# RNPEP (Aminopeptidase B) in Homo sapiens (entries 1 to 280 of 1123)

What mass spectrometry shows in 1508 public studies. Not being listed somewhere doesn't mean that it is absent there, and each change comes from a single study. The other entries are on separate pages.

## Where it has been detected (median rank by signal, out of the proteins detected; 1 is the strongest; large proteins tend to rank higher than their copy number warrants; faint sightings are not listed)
• vertebral bone marrow  #36 of 760 (1 study)
• ACH-3P cells  #100 of 2600 (1 study)
• prostate tumor orthograft (Homo sapiens with Mus musculus)  #130 of 3000 (1 study)
• SCaBER cells  #180 of 5400 (1 study)
• OCI-AML2 cells  #180 of 5200 (2 studies, 180 to 190)
• SW1463 cells  #260 of 8600 (1 study)
• nasal epithelium ALI culture  #180 of 4300 (1 study)
• cervical squamous cell carcinoma cells  #230 of 6300 (1 study)
• jejunal enteroids  #240 of 6700 (1 study)
• pancreatic cancer cell lines  #180 of 3500 (1 study)
• NCI-H660 cells  #300 of 9500 (1 study)
• nasal epithelium ALI culture (Homo sapiens with Severe acute respiratory syndrome coronavirus 2)  #210 of 4300 (1 study)
• OCI-AML5 cells  #250 of 5900 (1 study)
• SNU-C5 cells (Homo sapiens with Escherichia coli)  #320 of 9100 (1 study)
• A549-hACE2 cells  #280 of 6700 (1 study)
• SKM-1 cells  #260 of 6000 (1 study)
• MM6 cells  #260 of 5900 (1 study)
• Mono-Mac-6 cells  #270 of 6000 (1 study)
• jejunal mucosa  #280 of 6400 (1 study)
• ovarian clear cell carcinoma cells  #280 of 6100 (1 study)
• GP2d cells  #280 of 6200 (1 study)
• A549-hACE2 cells (Homo sapiens with Severe acute respiratory syndrome coronavirus 2)  #290 of 6700 (1 study)
• iPSC-derived microglia  #250 of 4800 (4 studies, 140 to 470)
• OCI-AML3 cells  #240 of 4300 (3 studies, 220 to 500)
• AGS cells  #260 of 5300 (3 studies, 250 to 300)
• THP-1 macrophages (Homo sapiens with Vaccinia virus)  #310 of 7200 (1 study)
• LS180 cells  #380 of 11000 (1 study)
• prostate cancer organoids  #320 of 7100 (1 study)
• LOUCY cells  #230 of 3600 (1 study)
• ileum  #230 of 3500 (1 study)
• SNU-C5 cells  #340 of 8000 (1 study)
• placenta barrier model  #330 of 7000 (1 study)
• SW1990 cells  #330 of 7000 (1 study)
• choroid plexus organoids  #320 of 6300 (1 study)
• epithelial cells  #210 of 2900 (1 study)
• mature monocyte-derived dendritic cells  #250 of 3800 (1 study)
• macrophages  #250 of 3600 (2 studies, 200 to 290)
• PSN1 cells  #380 of 8900 (1 study)
• HFFF2 cells  #340 of 6700 (1 study)
• monocyte-derived mature dendritic cells (Homo sapiens with Human alphaherpesvirus 1)  #260 of 3900 (1 study)
• NCI-H292 cells  #190 of 2000 (1 study)
• H292 cells  #170 of 1700 (1 study)
• SIG-M5 cells  #320 of 5800 (1 study)
• UPMD2 cells  #240 of 3200 (1 study)
• AsPC-1 cells  #270 of 4000 (3 studies, 230 to 350)
• cultured breast cell line  #370 of 6900 (1 study)
• Tig120 fibroblasts  #260 of 3500 (1 study)
• enteroids  #360 of 6300 (1 study)
• stem cell-derived cardiomyocyte aggregates  #290 of 4000 (1 study)
• KM12L4a cells  #350 of 5600 (1 study)
• OECM-1 cells  #380 of 6700 (1 study)
• low-density neutrophils  #270 of 3200 (1 study)
• monocyte-derived mature dendritic cells  #290 of 3900 (1 study)
• organotypic epidermis  #390 of 6700 (1 study)
• low-grade serous ovarian cancer cells  #280 of 3400 (1 study)
• MCF7 and T47D cells  #420 of 7400 (1 study)
• mesangial cells  #410 of 6800 (1 study)
• THP-1 macrophages  #280 of 3200 (11 studies, middle half 250 to 650)
• neutrophils  #280 of 3100 (4 studies, 150 to 440)
• SCC13 cells  #330 of 4400 (1 study)
• ML-2 cells  #390 of 5800 (1 study)
• UPMM2 cells  #280 of 3000 (1 study)
• synovial fibroblasts  #400 of 6000 (1 study)
• SaOS-2 cells  #440 of 7000 (1 study)
• mature monocyte-derived dendritic cells (Homo sapiens with human herpesvirus 1)  #320 of 3800 (1 study)
• exocrine pancreas  #400 of 5800 (2 studies, 360 to 430)
• MRC-5 cells (Homo sapiens with Simian adenovirus Y25 with Severe acute respiratory syndrome coronavirus 2)  #410 of 5900 (1 study)
• LM3 cells  #390 of 5300 (1 study)
• mammary epithelial and breast cancer cell lines  #350 of 4300 (1 study)
• mature monocyte-derived dendritic cells (Homo sapiens with human herpesvirus 2)  #340 of 3800 (1 study)
• H441 cells  #480 of 7600 (3 studies, 430 to 1300)
• A-498 cells  #400 of 5300 (2 studies, 330 to 470)
• SK-BR-3 cells  #420 of 5600 (3 studies, 260 to 1500)
• iPSC-derived midbrain progenitor cells  #460 of 6700 (1 study)
• MEL202 R625G-DEG cells  #500 of 7900 (1 study)
• internal thoracic artery endothelial cells  #310 of 3000 (1 study)
• SW48 cells  #330 of 3400 (1 study)
• ABC-1 cells  #330 of 3300 (1 study)
• iPSC-derived macrophages  #380 of 4500 (4 studies, 220 to 630)
• Panc 10.05 cells  #420 of 5500 (1 study)
• BT-474 cells  #440 of 5800 (4 studies, 210 to 600)
• dental pulp stem cells  #380 of 4400 (1 study)
• monocyte-derived mature dendritic cells (Homo sapiens with Human alphaherpesvirus 2)  #360 of 3900 (1 study)
• blood neutrophils  #360 of 3800 (9 studies, middle half 250 to 440)
• HFFF2 cells (Homo sapiens with Human betaherpesvirus 5)  #480 of 6800 (1 study)
• monocytes (Homo sapiens with Zika virus)  #310 of 2800 (1 study)
• 92-1 cells  #320 of 2900 (1 study)
• KM12SM cells  #480 of 6700 (1 study)
• UPMM3 cells  #340 of 3200 (1 study)
• gastric tumor tissue  #230 of 1500 (1 study)
• trophectoderm-like cells  #560 of 8600 (1 study)
• SiHa cells (Homo sapiens with Human papillomavirus type 16)  #380 of 3900 (1 study)
• KM12C cells  #490 of 6800 (1 study)
• LM2 cells  #520 of 7400 (1 study)
• A549 cells (Homo sapiens with Simian adenovirus Y25 with Severe acute respiratory syndrome coronavirus 2)  #480 of 6400 (1 study)
• jejunal enterocytes  #480 of 6200 (1 study)
• tear fluid and conjunctival cells  #200 of 1100 (1 study)
• HL-60 cells  #410 of 4600 (6 studies, 190 to 900)
• urothelial tumor cells  #380 of 3700 (1 study)
• kidney tubulointerstitium  #510 of 6800 (1 study)
• kidney tubules  #440 of 5000 (1 study)
• renal proximal tubular epithelial cells (Homo sapiens with BK polyomavirus)  #540 of 7500 (1 study)
• urothelial cells  #550 of 7500 (1 study)
• microglia  #540 of 7200 (1 study)
• renal proximal tubular epithelial cells  #550 of 7500 (1 study)
• urothelial tumoroids  #390 of 3800 (1 study)
• Hs68 cells  #220 of 1200 (1 study)
• tear fluid  #310 of 2400 (7 studies, 130 to 650)
• endothelial cells  #420 of 4300 (1 study)
• circulating osteoprogenitor cells  #340 of 2900 (1 study)
• cholangiocytes  #560 of 7500 (1 study)
• peripheral blood leukocytes  #410 of 4100 (1 study)
• MFM223 and MDA-MB-231 cells  #540 of 6900 (1 study)
• HEK293A cells  #430 of 4400 (1 study)
• air-liquid interface bronchial epithelial cultures (Homo sapiens with Rhinovirus C)  #280 of 1900 (1 study)
• 1BR3-hTERT cells  #560 of 7400 (1 study)
• colorectal adenoma  #470 of 5200 (2 studies, 380 to 570)
• intestinal epithelial cell monolayers  #490 of 5500 (1 study)
• patient-derived tumoroids  #540 of 6600 (1 study)
• MCF10A cells  #380 of 3400 (11 studies, middle half 290 to 460)
• monocyte-derived dendritic cells  #310 of 2100 (1 study)
• D283 Med cells  #650 of 9600 (1 study)
• monocytes  #360 of 2900 (4 studies, 280 to 590)
• SW1710 cells  #340 of 2500 (1 study)
• WM239A cells  #570 of 7200 (1 study)
• urothelial cells (Homo sapiens with BK polyomavirus)  #580 of 7500 (1 study)
• endometrium  #420 of 4000 (1 study)
• kidney tubular epithelial cells  #650 of 9200 (1 study)
• NCI-H2030 cells  #510 of 5600 (2 studies, 470 to 540)
• skin mast cells  #370 of 2900 (1 study)
• T47D cells  #440 of 4300 (8 studies, middle half 380 to 640)
• THP-1 cells (Homo sapiens with Semliki Forest virus)  #480 of 4900 (1 study)
• NALM-6 cells  #620 of 8100 (1 study)
• monocyte-derived macrophages  #450 of 4300 (9 studies, middle half 210 to 650)
• colon mucosa  #420 of 3700 (4 studies, 380 to 440)
• testis  #430 of 3900 (2 studies, 410 to 450)
• upper respiratory tract swabs (Homo sapiens with Severe acute respiratory syndrome coronavirus 2)  #240 of 1200 (1 study)
• A549 cells (Homo sapiens with Influenza B virus)  #510 of 5300 (1 study)
• colorectal tumor  #440 of 4000 (5 studies, 390 to 1400)
• Patu-T cells  #370 of 2800 (1 study)
• MV4-11 cells  #560 of 6300 (6 studies, 400 to 910)
• lung tumor  #490 of 4700 (5 studies, 220 to 1700)
• colon goblet cells  #580 of 6800 (1 study)
• adipose tissue mast cells  #390 of 3000 (1 study)
• SNU-387 cells  #570 of 6300 (2 studies, 33 to 1100)
• synovial membrane  #600 of 7000 (1 study)
• bronchial epithelial cells (Homo sapiens with Severe acute respiratory syndrome coronavirus 2)  #530 of 5400 (1 study)
• pancreas  #440 of 3600 (6 studies, 130 to 1100)
• LNCaP AI cells  #600 of 6700 (1 study)
• bronchial epithelial cells (Homo sapiens with Severe acute respiratory syndrome-related coronavirus)  #540 of 5400 (1 study)
• EOL-1 cells  #560 of 5900 (1 study)
• SNU-423 cells  #590 of 6600 (1 study)
• bone marrow  #460 of 3800 (2 studies, 180 to 730)
• Hep3B2.1-7 cells  #600 of 6600 (1 study)
• NUGC cells  #350 of 2200 (1 study)
• HPAF-II cells  #380 of 2700 (3 studies, 380 to 730)
• intestinal organoid monolayers (Homo sapiens with microbial community)  #590 of 6300 (1 study)
• acute myeloid leukemia cells  #490 of 4300 (1 study)
• pancreatic tumor epithelium  #420 of 3200 (1 study)
• brain microvascular endothelial cells  #530 of 4900 (5 studies, 440 to 1200)
• pancreatic tumor  #540 of 5100 (4 studies, 400 to 770)
• MDA-MB-415 cells  #480 of 4000 (1 study)
• A375 cells  #580 of 5800 (15 studies, middle half 530 to 760)
• cancer-associated fibroblasts  #630 of 6700 (2 studies, 620 to 630)
• nasal secretions  #280 of 1400 (1 study)
• epidermis  #360 of 2300 (3 studies, 340 to 910)
• bone marrow stromal stem cells  #460 of 3700 (1 study)
• A2780 cells  #660 of 7300 (3 studies, 600 to 750)
• liver metastasis  #650 of 7000 (1 study)
• SKOV3-IP1 cells  #610 of 6300 (1 study)
• iris  #410 of 2800 (1 study)
• cartilage chondrocytes  #430 of 3100 (1 study)
• KM12 cells  #570 of 5500 (2 studies, 570 to 580)
• A375R cells  #580 of 5600 (1 study)
• honeycomb cyst airway  #460 of 3500 (1 study)
• A549 cells (Homo sapiens with Influenza A virus)  #650 of 7100 (4 studies, 520 to 1400)
• trigeminal ganglion  #370 of 2300 (1 study)
• OV81.2 cells  #660 of 7200 (1 study)
• AML blasts  #590 of 5800 (2 studies, 440 to 750)
• articular chondrocytes  #660 of 7200 (1 study)
• SK-N-SH cells (Homo sapiens with Severe acute respiratory syndrome coronavirus 2)  #530 of 4600 (1 study)
• HBEC3-KT cells  #540 of 4600 (1 study)
• hTERT RPE-1 cells  #670 of 7100 (3 studies, 510 to 900)
• lentoid bodies  #740 of 8700 (1 study)
• THP-1 cells (Homo sapiens with Mycobacterium marinum)  #440 of 3100 (1 study)
• colorectal cancer organoids  #540 of 4600 (4 studies, 400 to 720)
• MDA-MB-468 cells  #600 of 5600 (5 studies, 430 to 710)
• pancreatic stellate cells  #520 of 4200 (1 study)
• small airway  #410 of 2600 (1 study)
• LS1034 cells  #720 of 7900 (1 study)
• PLB-985 cells  #620 of 5900 (1 study)
• HFFF-TERT fibroblasts (Homo sapiens with human cytomegalovirus)  #610 of 5800 (1 study)
• cultured cancer cells  #740 of 8300 (1 study)
• dermal interstitial fluid  #290 of 1300 (1 study)
• breast tumor  #520 of 4100 (7 studies, 200 to 1200)
• skeletal muscle myotubes  #480 of 3400 (2 studies, 330 to 620)
• JHOC-5 cells  #680 of 6900 (2 studies, 660 to 690)
• A673 cells  #630 of 5900 (2 studies, 530 to 730)
• lymphoma cell lines  #780 of 9100 (1 study)
• cancer cell lines  #680 of 6900 (2 studies, 490 to 870)
• leukemic stem/progenitor cells  #730 of 7800 (1 study)
• AML cells  #630 of 5800 (4 studies, 300 to 1400)
• A549 cells  #650 of 6200 (33 studies, middle half 510 to 850)
• IGROV1 cells  #590 of 5200 (1 study)
• fibroblasts (Homo sapiens with Murine respirovirus)  #710 of 7300 (1 study)
• U937 cells  #600 of 5400 (6 studies, 480 to 1100)
• naive pluripotent stem cells  #540 of 4300 (1 study)
• RS4;11 cells  #630 of 5800 (1 study)
• prostate  #420 of 2500 (3 studies, 400 to 450)
• Calu-3 cells (Homo sapiens with Severe acute respiratory syndrome coronavirus 2)  #720 of 7400 (4 studies, 570 to 1100)
• peripheral blood mononuclear cells  #640 of 5900 (5 studies, 430 to 1500)
• TEX cells  #680 of 6800 (1 study)
• dermal microvascular endothelial cells  #680 of 6700 (2 studies, 510 to 850)
• ovarian carcinoma  #550 of 4400 (1 study)
• A549 cells (Homo sapiens with Severe acute respiratory syndrome coronavirus 2)  #530 of 4100 (4 studies, 460 to 710)
• NT2-D1 cells  #580 of 4800 (1 study)
• lung endothelial cells  #770 of 8500 (1 study)
• colon  #550 of 4300 (9 studies, middle half 440 to 910)
• bronchoalveolar lavage fluid  #370 of 1900 (4 studies, 290 to 670)
• thyroid gland  #530 of 4000 (3 studies, 82 to 850)
• ovarian tumor  #720 of 7300 (3 studies, 530 to 980)
• ACHN cells  #490 of 3400 (1 study)
• NCI-H1568 cells  #710 of 7200 (1 study)
• olfactory neuroepithelial cells  #460 of 2900 (1 study)
• 3D bone model  #490 of 3300 (1 study)
• OKF6/TERT1 cells  #550 of 4100 (1 study)
• THP-1 cells  #570 of 4400 (20 studies, middle half 370 to 750)
• SNU-475 cells  #280 of 1000 (1 study)
• C-28/I2 cells  #530 of 3800 (1 study)
• TT cells  #780 of 8100 (1 study)
• T-REx-293 cells  #730 of 7100 (2 studies, 720 to 740)
• Flp-In T-REx 293 cells  #790 of 8300 (1 study)
• HEK293 Flp-In cells  #800 of 8400 (1 study)
• KURAMOCHI cells  #620 of 5100 (1 study)
• Ishikawa cells  #640 of 5400 (2 studies, 400 to 880)
• NCI-H838 cells  #490 of 3100 (1 study)
• VCaP cells  #700 of 6300 (2 studies, 500 to 900)
• K029A cells  #720 of 6600 (1 study)
• transplanted colon organoids  #610 of 4700 (1 study)
• meningioma  #360 of 1600 (2 studies, 330 to 380)
• SUM159PT cells  #670 of 5600 (5 studies, 560 to 1000)
• aortic endothelial cells  #700 of 6100 (2 studies, 540 to 860)
• pancreatic duct-like organoids  #640 of 5200 (2 studies, 550 to 730)
• NCM460 cells  #330 of 1300 (1 study)
• small intestine epithelium  #270 of 890 (1 study)
• pleura  #680 of 5500 (1 study)
• RPMI-8226 cells  #720 of 6200 (2 studies, 590 to 850)
• kidney endothelial cells  #840 of 8500 (1 study)
• K562 cells  #700 of 5900 (24 studies, middle half 550 to 980)
• MOLM-13 cells  #640 of 4800 (4 studies, 500 to 700)
• HFFF-TERT fibroblasts (Homo sapiens with Human betaherpesvirus 5)  #770 of 7000 (2 studies, 760 to 780)
• HUVEC-CS cells  #710 of 5900 (1 study)
• LPS141 cells  #750 of 6600 (1 study)
• Ewing sarcoma cells  #790 of 7300 (1 study)
• HSB-2 cells  #540 of 3300 (1 study)
• lung adenocarcinoma cells  #700 of 5600 (3 studies, 510 to 780)
• SK-N-SH cells (Homo sapiens with West Nile virus)  #530 of 3200 (1 study)
• U1 cells (Homo sapiens with Human immunodeficiency virus 1)  #750 of 6400 (1 study)
• PEER cells  #550 of 3400 (1 study)
• myoblasts (Homo sapiens with Zika virus)  #540 of 3300 (1 study)
• SK-N-BE(2) cells  #760 of 6600 (2 studies, 700 to 830)
• BJ-5ta cells  #760 of 6400 (1 study)
• retinal pigment epithelium  #800 of 7100 (1 study)
• SK-N-SH cells (Homo sapiens with Japanese encephalitis virus)  #540 of 3200 (1 study)
• anus  #480 of 2600 (1 study)
• pancreatic islets  #650 of 4700 (3 studies, 580 to 760)
• DU145 cells  #750 of 6200 (2 studies, 740 to 760)
• mammary xenograft tumor (Homo sapiens with Mus musculus)  #860 of 8100 (1 study)
• medulloblastoma  #840 of 7700 (2 studies, 730 to 950)
• liver endothelial cells  #880 of 8400 (1 study)
• terminal ileum  #370 of 1500 (1 study)
• EGI-1 cells  #730 of 5800 (1 study)
• DLD-1 cells  #620 of 4200 (8 studies, middle half 530 to 730)
• CFPAC-1 cells  #450 of 2200 (2 studies, 440 to 450)
• cardiac endothelial cells  #880 of 8400 (1 study)
• skin organoid epidermis  #810 of 7100 (1 study)
• HaCaT cells (Homo sapiens with Human alphaherpesvirus 1)  #730 of 5800 (1 study)
• LNCaP cells  #680 of 5000 (8 studies, middle half 340 to 820)
• KG-1 cells  #750 of 6000 (1 study)
• N/TERT keratinocytes  #660 of 4700 (1 study)